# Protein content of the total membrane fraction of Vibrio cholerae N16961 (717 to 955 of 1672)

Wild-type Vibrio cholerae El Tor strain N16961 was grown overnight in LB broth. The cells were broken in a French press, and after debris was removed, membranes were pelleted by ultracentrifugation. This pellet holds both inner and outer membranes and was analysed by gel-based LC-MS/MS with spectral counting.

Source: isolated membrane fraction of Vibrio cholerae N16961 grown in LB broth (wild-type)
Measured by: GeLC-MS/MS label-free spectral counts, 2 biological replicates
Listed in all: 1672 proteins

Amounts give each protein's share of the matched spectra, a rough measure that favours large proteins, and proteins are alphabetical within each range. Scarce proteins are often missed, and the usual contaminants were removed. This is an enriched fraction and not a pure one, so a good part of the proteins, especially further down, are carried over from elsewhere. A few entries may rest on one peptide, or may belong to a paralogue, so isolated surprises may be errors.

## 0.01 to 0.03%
acpP – Acyl carrier protein
aroB – 3-dehydroquinate synthase
ccmA – Cytochrome c biogenesis ATP-binding export protein CcmA
cheB1 – Protein-glutamate methylesterase/protein-glutamine glutaminase 1
clpP – ATP-dependent Clp protease proteolytic subunit
copA – Copper-exporting P-type ATPase
cysZ – Sulfate transporter CysZ
darP – Dual-action ribosomal maturation protein DarP
dctP – C4-dicarboxylate-binding periplasmic protein DctP
deaD – ATP-dependent RNA helicase DeaD
dksA – RNA polymerase-binding transcription factor DksA
dnaE – DNA polymerase III subunit alpha
dnaX – DNA polymerase III subunit gamma/tau
dsbE – Thiol:disulfide interchange protein DsbE
epsC – Type II secretion system protein C
exbD1 – Biopolymer transport protein exbD1
exbD2 – Biopolymer transport protein exbD2
fabA – 3-hydroxydecanoyl-[acyl-carrier-protein] dehydratase
fabV – Enoyl-[acyl-carrier-protein] reductase [NADH] 1
flhA – Flagellar biosynthesis protein FlhA
fnr – Fumarate and nitrate reduction regulatory protein
folE – GTP cyclohydrolase 1
ftsY – Signal recognition particle receptor FtsY
gmhA – Phosphoheptose isomerase
grcA – Autonomous glycyl radical cofactor
greA – Transcription elongation factor GreA
guaC – GMP reductase
hemH – Ferrochelatase
hflX – GTPase HflX
hslV – ATP-dependent protease subunit HslV
infA – Translation initiation factor IF-1
iscS – Cysteine desulfurase IscS
lapB – Lipopolysaccharide assembly protein B
lolD – Lipoprotein-releasing system ATP-binding protein LolD
lptA – Lipopolysaccharide export system protein LptA
lpxB – Lipid-A-disaccharide synthase
luxS – S-ribosylhomocysteine lyase
lysA – Diaminopimelate decarboxylase
menB – 1,4-dihydroxy-2-naphthoyl-CoA synthase
metE – 5-methyltetrahydropteroyltriglutamate--homocysteine methyltransferase
metN – Methionine import ATP-binding protein MetN
murG – UDP-N-acetylglucosamine--N-acetylmuramyl-(pentapeptide) pyrophosphoryl-undecaprenol N-acetylglucosamine transferase
mutS – DNA mismatch repair protein MutS
nusG – Transcription termination/antitermination protein NusG
parE – DNA topoisomerase 4 subunit B
pdxH – Pyridoxine/pyridoxamine 5'-phosphate oxidase
pdxJ – Pyridoxine 5'-phosphate synthase
pheS – Phenylalanine--tRNA ligase alpha subunit
polA – DNA polymerase I
proS – Proline--tRNA ligase
pstB1 – Phosphate import ATP-binding protein PstB 1
ptsH – Phosphocarrier protein HPr
purR – HTH-type transcriptional repressor PurR
purT – Formate-dependent phosphoribosylglycinamide formyltransferase
rcp – Protein Rcp
rdgC – Recombination-associated protein RdgC
recB – RecBCD enzyme subunit RecB
recC – RecBCD enzyme subunit RecC
rlmB – 23S rRNA (guanosine-2'-O-)-methyltransferase RlmB
rplX – Large ribosomal subunit protein uL24
rpoZ – DNA-directed RNA polymerase subunit omega
rraA – Regulator of ribonuclease activity A
rsmG – Ribosomal RNA small subunit methyltransferase G
rsmI – Ribosomal RNA small subunit methyltransferase I
secB – Protein-export protein SecB
seqA – Negative modulator of initiation of replication
serC – Phosphoserine aminotransferase
siaP – Sialic acid-binding periplasmic protein SiaP
skp – Chaperone protein Skp
srmB – ATP-dependent RNA helicase SrmB
tatB – Sec-independent protein translocase protein TatB
tcpP – Toxin coregulated pilus biosynthesis protein P
tgt – Queuine tRNA-ribosyltransferase
thiC – Phosphomethylpyrimidine synthase
thiI – tRNA sulfurtransferase
tpiA – Triosephosphate isomerase
tpx – Thiol peroxidase
ubiG – Ubiquinone biosynthesis O-methyltransferase
uup – ATP-binding protein Uup
VC_0071 – Transcriptional regulator AsnC
VC_0172 – Peptide ABC transporter, permease protein
VC_0173 – Peptide ABC transporter, permease protein
VC_0190 – DNA helicase
VC_0220 – 50S ribosomal protein L33
VC_0224 – Lipopolysaccharide biosynthesis glycosyltransferase, putative
VC_0225 – Lipopolysaccharide biosynthesis protein, putative
VC_0237 – O-antigen ligase-related domain-containing protein
VC_0252 – Acetyltransferase RfbO, CysE/LacA/LpxA/NodL family
VC_0262 – UDP-glucose 4-epimerase
VC_0263 – Galactosyl-transferase, putative
VC_0274 – Lipoprotein
VC_0299 – DNA polymerase III, epsilon subunit, putative
VC_0335 – NlpD-related protein
VC_0344 – N-acetylmuramoyl-L-alanine amidase
VC_0353 – Uncharacterized protein
VC_0395 – UTP--glucose-1-phosphate uridylyltransferase
VC_0412 – MSHA biogenesis protein MshO
VC_0416 – Cell shape-determining protein MreC
VC_0483 – Oxidative stress defense protein
VC_0491 – Uncharacterized protein
VC_0492 – ABC-three component systems C-terminal domain-containing protein
VC_0589 – ABC transporter, ATP-binding protein
VC_0687 – Carbon starvation protein A, putative
VC_0689 – RCK N-terminal domain-containing protein
VC_0727 – Phosphate-specific transport system accessory protein PhoU
VC_0737 – Acetoin utilization protein AcuB, putative
VC_0779 – Ferric vibriobactin ABC transporter, ATP-binding protein
VC_0893 – Chemotaxis protein PomB
VC_0899 – AMP nucleosidase
VC_0942 – Lipoprotein
VC_0968 – Cysteine synthase
VC_0993 – N-acetylglucosamine repressor
VC_0998 – Uncharacterized protein
VC_1055 – Nucleoid-associated protein VC_1055
VC_1067 – GGDEF domain-containing protein
VC_1077 – Uncharacterized protein
VC_1086 – Response regulator
VC_1145 – Putative transport protein VC_1145
VC_1149 – Glutamate decarboxylase, putative
VC_1183 – Agglutination protein
VC_1213 – Transcriptional regulator, LuxR family
VC_1291 – Cyclic nucleotide binding protein
VC_1308 – Transcriptional regulatory protein TyrR
VC_1316 – Chemotaxis protein CheY, putative
VC_1328 – Galactoside ABC transporter, permease protein
VC_1329 – Opacity protein-related protein
VC_1334 – Tricarboxylic transport TctC
VC_1344 – 4-hydroxyphenylpyruvate dioxygenase
VC_1361 – Amino acid ABC transporter, permease protein
VC_1372 – GGDEF family protein
VC_1374 – DnaK-related protein
VC_1402 – Purine-binding chemotaxis protein Chew, putative
VC_1403 – Methyl-accepting chemotaxis protein
VC_1405 – Methyl-accepting chemotaxis protein
VC_1414 – Metal-dependent carboxypeptidase
VC_1429 – Proline and glycine rich transmembrane protein gene in bax
VC_1436 – FixS-related protein
VC_1438 – CcoH
VC_1442 – Cytochrome-c oxidase
VC_1443 – Uncharacterized protein
VC_1482 – Endopeptidase La
VC_1521 – Histidine kinase
VC_1523 – PBP_domain domain-containing protein
VC_1544 – Protein TonB
VC_1558 – 6-phospho-beta-glucosidase
VC_1563 – HlyD_D23 domain-containing protein
VC_1577 – Lipid A biosynthesis lauroyl acyltransferase
VC_1622 – Outer membrane protein, putative
VC_1659 – YbhG-like alpha-helical hairpin domain-containing protein
VC_1675 – Multidrug resistance protein, putative
VC_1676 – Phage shock protein C
VC_1677 – Phage shock protein B
VC_1680 – Peptide ABC transporter, periplasmic peptide-binding protein
VC_1703 – Uncharacterized protein
VC_1741 – Transcriptional regulator, TetR family
VC_1751 – Small-conductance mechanosensitive channel
VC_1769 – Site-specific DNA-methyltransferase (adenine-specific)
VC_1821 – PTS system, fructose-specific IIBC component
VC_1826 – PTS system, fructose-specific IIABC component
VC_1873 – UPF0229 protein VC_1873
VC_1907 – Cys regulon transcriptional activator
VC_1964 – Tim44 domain-containing protein
VC_1966 – PlsC domain-containing protein
VC_1967 – Methyl-accepting chemotaxis protein
VC_1979 – Deoxyguanosinetriphosphate triphosphohydrolase-like protein 1
VC_2007 – Transcriptional regulator, ROK family
VC_2045 – Superoxide dismutase
VC_2052 – Cytochrome c-type biogenesis protein CcmF
VC_2058 – DUF2802 domain-containing protein
VC_2099 – Flavodoxin
VC_2135 – Sigma-54 dependent response regulator
VC_2137 – Sigma-54 dependent transcriptional activator
VC_2160 – Bacterioferritin comigratory protein
VC_2168 – DUF2066 domain-containing protein
VC_2191 – Flagellar hook-associated protein 1
VC_2237 – Membrane-bound lytic murein transglycosylase D
VC_2282 – Succinylglutamate desuccinylase/Aspartoacylase catalytic domain-containing protein
VC_2332 – Acetyltransferase, GNAT family
VC_2358 – Hemerythrin domain-containing protein
VC_2364 – Bifunctional aspartokinase/homoserine dehydrogenase
VC_2366 – Putative 4-hydroxy-4-methyl-2-oxoglutarate aldolase
VC_2369 – Aerobic respiration control sensor protein
VC_2386 – AAA domain-containing protein
VC_2395 – DUF721 domain-containing protein
VC_2444 – General secretion pathway protein B, putative
VC_2445 – General secretion pathway protein A
VC_2455 – Phosphate ABC transporter substrate-binding protein
VC_2465 – Sigma-E factor regulatory protein RseB
VC_2467 – RNA polymerase sigma-E factor
VC_2474 – VisC protein
VC_2481 – 2-oxoglutarate reductase
VC_2499 – Uncharacterized protein
VC_2518 – MlaD domain-containing protein
VC_2529 – RNA polymerase sigma-54 factor
VC_2601 – Sodium-type flagellar protein MotX
VC_2615 – DUF1338 domain-containing protein
VC_2617 – Arginine/ornithine succinyltransferase, putative
VC_2627 – DamX-related protein
VC_2693 – Histidine kinase
VC_2702 – Transcriptional regulator, LuxR family
VC_2713 – Histidine kinase
VC_A0002 – HTH_55 domain-containing protein
VC_A0037 – Copper chaperone PCu(A)C
VC_A0040 – Polyprenyl-phosphate transporter
VC_A0049 – GGDEF family protein
VC_A0050 – Tetratricopeptide repeat protein
VC_A0061 – ATP-dependent RNA helicase, DEAD box family
VC_A0172 – VWFA domain-containing protein
VC_A0195 – OMP_b-brl domain-containing protein
VC_A0367 – Uncharacterized protein
VC_A0428 – Uncharacterized protein
VC_A0539 – UPF0312 protein VC_A0539
VC_A0547 – Uncharacterized protein
VC_A0567 – DUF2861 domain-containing protein
VC_A0571 – Minor tail protein
VC_A0575 – Transcriptional regulator, LysR family
VC_A0590 – Peptide ABC transporter, permease protein, putative
VC_A0592 – MutT/nudix family protein
VC_A0654 – Sucrose operon repressor ScrR, putative
VC_A0659 – Protein F-related protein
VC_A0685 – Iron(III) ABC transporter, periplasmic iron-compound-binding protein
VC_A0747 – Glycerol-3-phosphate dehydrogenase
VC_A0774 – UDP-glucose 4-epimerase
VC_A0781 – Uncharacterized protein
VC_A0786 – Isopentenyl-diphosphate delta-isomerase
VC_A0832 – Methyltransferase, putative
VC_A0900 – Lactamase_B domain-containing protein
VC_A0940 – Transcriptional regulator, DeoR family
VC_A0952 – Transcriptional regulator, LuxR family
VC_A0965 – GGDEF family protein
VC_A0988 – Methyl-accepting chemotaxis protein
VC_A1011 – Glutaredoxin-related protein
VC_A1077 – NirV
VC_A1085 – Flagellar Assembly Protein A N-terminal region domain-containing protein
VC_A1095 – Phosphorelay protein LuxU
vibB – Vibriobactin-specific isochorismatase
vxrB – Transcriptional regulatory protein VxrB
zapE – Cell division protein ZapE
zipA – Cell division protein ZipA